Title: Ubiquitin domain containing 2 (Ubtd2), Rattus norvegicus [F1LVF9]

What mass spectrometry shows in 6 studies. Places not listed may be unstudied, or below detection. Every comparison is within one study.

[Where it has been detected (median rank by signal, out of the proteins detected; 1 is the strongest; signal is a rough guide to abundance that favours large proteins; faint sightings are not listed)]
  bone marrow mesenchymal stromal cells; #3100 of 7300 (1 study)
  submandibular gland; #3200 of 4700 (1 study)
  hippocampus; #3700 of 6400 (2 studies, 3300 to 4200)
  INS-1E cells; #7000 of 10000 (1 study)

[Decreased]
  3 days of differentiation vs undifferentiated myoblasts [membrane-enriched fraction of rat L6 myoblast cell line differentiated into myotubes]: 1.3x (n=3)
  7-day myotubes vs undifferentiated myoblasts [membrane-enriched fraction of rat L6 myoblast cell line differentiated into myotubes]: 1.5x (n=3)